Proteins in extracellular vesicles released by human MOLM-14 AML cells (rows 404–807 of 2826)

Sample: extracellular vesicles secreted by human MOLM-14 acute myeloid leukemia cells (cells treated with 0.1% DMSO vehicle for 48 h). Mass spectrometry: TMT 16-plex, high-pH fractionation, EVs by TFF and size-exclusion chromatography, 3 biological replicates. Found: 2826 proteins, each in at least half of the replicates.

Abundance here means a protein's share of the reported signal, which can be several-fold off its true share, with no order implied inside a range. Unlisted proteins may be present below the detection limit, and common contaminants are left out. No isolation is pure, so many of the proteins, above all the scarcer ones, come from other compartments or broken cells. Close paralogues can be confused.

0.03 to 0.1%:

- ABCC4
- ABCE1
- ACAT2
- ACSL4
- ADAM10
- ADH5
- ADK
- ADSL
- AGRN
- AKR1A1
- ALDH9A1
- ANO6
- ANP32A
- ANXA1
- AP1G1
- APEX1
- APRT
- ARAP1
- ARF4
- ARHGAP45
- ARHGEF39
- ARPC3
- ARPC5
- ARRDC1
- ATP2B1
- ATXN10
- AURKB
- AXL
- BAG2
- BST2
- C16orf54
- CACYBP
- CADM1
- CALM3/CALM2/CALM1
- CAPG
- CAPN2
- CBFB
- CBR1
- CD151
- CD33
- CD37
- CD46
- CD55
- CDCA8
- CDK6
- CHMP4B
- CLASP2
- CLEC11A
- CLSTN1
- COL12A1
- COMP
- COPB1
- COPB2
- CPM
- CSE1L
- CSK
- CSNK2A1/CSNK2A3
- CSNK2A2
- CSNK2B
- DDAH2
- DNAJA2
- DNAJC7
- DNM2
- DOCK10
- DOCK11
- DPP3
- DSP
- EHD1
- EIF2S3/EIF2S3B
- EIF3A
- EIF3B
- EIF3C/EIF3CL
- EIF3H
- EIF3L
- EIF4G1
- ELANE
- EMB
- EMP3
- ERP29
- ESYT2
- ETF1
- FDPS
- FKBP4
- FLII
- FLOT1
- G6PD
- GAB3
- GANAB
- GCN1
- GGT1/GGT3P/GGT2P
- GLIPR2
- GMFG
- GMPS
- GNAQ
- GNB4
- GSPT1/GSPT2
- HARS1
- HCK
- HLA-DRA
- HNRNPL
- HNRNPM
- HPRT1
- HSPA9
- HSPD1
- HUWE1
- IGSF8
- INSR
- IPO7
- IST1
- ITGA7
- ITGAM
- ITGB5
- KIF5B
- LAMP1
- LMNA
- LNPEP
- MACROH2A1
- MAPK1
- MARS1
- MAT2A
- MCM2
- MICAL1
- MRC2
- MYO18A
- MYO6
- MYOF
- NAA15
- NAP1L1
- NAPA
- NECTIN2
- NME1
- NPEPPS
- NPTN
- NUDC
- OTUB1
- PA2G4
- PACSIN2
- PARP1
- PARVB
- PCNA
- PDCD10
- PDIA6
- PEBP1
- PFAS
- PFKP
- PGM1
- PIK3R2
- PLAUR
- PLSCR1
- PPA1
- PPP2CA
- PPP3CA
- PRDX2
- PREP
- PSAT1
- PSMA1
- PSMA7
- PSMC2
- PSMC5
- PSMD11
- PSMD12
- PSMD13
- PSMD2
- PSMD6
- PSME1
- PTBP1
- PTPRA
- PTPRJ
- RAB13
- RAB5C
- RANBP1
- RANGAP1
- RAP2B
- RCC2
- ROCK1
- RPL12
- RPL22
- RPL26/RPL26L1
- RPL31
- RPL36
- RPL9
- RPS12
- RPS14
- RPS15A
- RPS4Y1
- RPS5
- RRM1
- RSU1
- S100A4
- SDC2
- SDC4
- SERINC3
- SERPINB1
- SFPQ
- SLC16A1
- SLC25A6/SLC25A4
- SLC2A1
- SLC38A2
- SLC43A3
- SMC2
- SMC3
- SMC4
- SNTB1
- SOD1
- SOS2
- SPTAN1
- SRGAP2/SRGAP2B/SRGAP2C
- SRSF1
- STK10
- STRAP
- STXBP2
- SUGT1
- SWAP70
- TAOK1
- TJP2
- TM9SF2
- TPM3
- TSN
- TSPAN14
- TTLL12
- TTYH3
- TUBA1C
- TUBB1
- TXN
- UBE2V2
- UGP2
- USP14
- USP5
- UTRN
- VAT1
- VPS26A
- VPS4B
- XRCC5
- YWHAQ
- ZDHHC5

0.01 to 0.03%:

- ABCC1
- ADCY9
- ADSS2
- AKR7A2
- ALDH16A1
- AP1B1
- AP1M1
- APEH
- ARHGAP18
- ARHGEF1
- ASNS
- ATP11A
- ATP11C
- ATP5F1A
- ATP6V1B2
- ATP6V1C1
- B4GAT1
- BROX
- BTK
- BZW1
- BZW2
- CAPZA2
- CDC37
- CES1
- CLDND1
- CLTA
- CMTM3
- CNDP2
- CNTN1
- COLGALT1
- COPG1
- CORO1B
- CPNE1
- CPNE3
- CPPED1
- CSDE1
- CSF2RA
- CTPS1
- DBNL
- DCTN1
- DDOST
- DDX39B
- DDX6
- DHX15
- DIP2A
- DNM1L
- DOCK2
- DUT
- EEF1D
- EFTUD2
- EIF2S1
- EIF3D
- EIF3E
- ELOB
- ERBIN
- ERLIN2
- EVI2B
- EXOC4
- FCGR1A/FCGR1BP
- FMNL1
- FUBP1
- GFPT1
- GOLGA7
- GRK2
- GSS
- GSTO1
- HDGF
- HGFAC
- HLA-DRB1
- HMGB1/HMGB1P1
- HNRNPC/HNRNPCL1/HNRNPCL3/…
- HNRNPH1
- HNRNPR
- IDE
- IGLL5
- ILK
- IQGAP2
- KARS1
- LAMB1
- LASP1
- LMNB1
- LRP1
- LRRC57
- LTA4H
- LUC7L2
- MAPRE2
- MARCKSL1
- MCM3
- MCM4
- MCM6
- METAP2
- MIF
- MTAP
- MYH14
- NCSTN
- NDRG1
- NONO
- OLA1
- OSBP
- OXSR1
- PAFAH1B1
- PAK2
- PCBP2
- PDCD6
- PDIA4
- PI4KA
- PLXNA1
- PPP2R2A
- PRKCB
- PRKCD
- PRMT5
- PSMA3
- PSMA4
- PSMA6
- PSMD1
- QARS1
- RAB18
- RAB21
- RAB34
- RAB6A
- RALB
- RBBP4
- RPL19
- RPL23A
- RPL35
- RPL36A
- RPL37A
- RPS6KA1
- SARS1
- SCAMP1
- SERBP1
- SET/SETSIP
- SIRPA
- SLC29A1
- SLC38A1
- SLC39A10
- SLC7A1
- SNRPD2
- SNX2
- SNX5
- SRM
- SRP72
- SRSF3
- SRSF7
- ST13/ST13P5/ST13P4
- SYK
- TBC1D10B
- TBC1D24
- TBCB
- TLN2
- TLR2
- TNFAIP8L2
- TUBA4A
- TWF2
- UBA2
- UBE2N/UBE2NL
- UPF1
- USO1
- VAMP8
- VASP
- VDAC1
- VIM
- VPS29
- VTA1
- WASHC5
- WDR11
- XPOT
- YES1
- ZC3HAV1